# HCFC1 – Host cell factor C1 in Chlorocebus sabaeus [A0A0D9R3A5]

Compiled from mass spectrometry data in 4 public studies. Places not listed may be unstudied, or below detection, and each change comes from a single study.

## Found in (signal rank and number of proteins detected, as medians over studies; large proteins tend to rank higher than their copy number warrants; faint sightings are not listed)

COS-7 cells: no. 1200 of 7900 (1 study)
Vero E6 cells: no. 1200 of 5100 (2 studies, 1100 to 1300)
Vero E6 cells (Chlorocebus sabaeus with Severe acute respiratory syndrome coronavirus 2): no. 1400 of 4400 (3 studies, 820 to 1500)